Title: Protein transport protein Sec61 subunit beta (SEC61B) in Canis lupus [P60467]

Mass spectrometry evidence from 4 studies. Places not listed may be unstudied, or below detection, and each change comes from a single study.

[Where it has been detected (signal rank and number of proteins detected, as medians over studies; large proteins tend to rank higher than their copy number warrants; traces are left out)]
- endothelial colony-forming cells [no. 950 of 7200 (1 study)]
- MDCK cells [no. 380 of 740 (1 study)]

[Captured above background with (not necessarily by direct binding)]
- anti-GFP pull-downs from MDCK-C7 cells expressing tagged human claudins or GFP | claudin 15 pull-down vs GFP alone | 2.4x (n=4)
- anti-GFP pull-downs from MDCK-C7 cells expressing tagged human claudins or GFP | claudin 18.1 pull-down vs GFP alone | 2.9x (n=4)
- anti-GFP pull-downs from MDCK-C7 cells expressing tagged human claudins or GFP | claudin 2 pull-down vs GFP alone | 2x (n=4)
- anti-GFP pull-downs from MDCK-C7 cells expressing tagged human claudins or GFP | claudin 9 pull-down vs GFP alone | 2.1x (n=4)
- streptavidin pull-downs of APEX2 proximity-labelled proteins from MDCK-II cells | Pals1-APEX2-EGFP (0 min) vs NES-APEX2 control | 2.1x (n=4)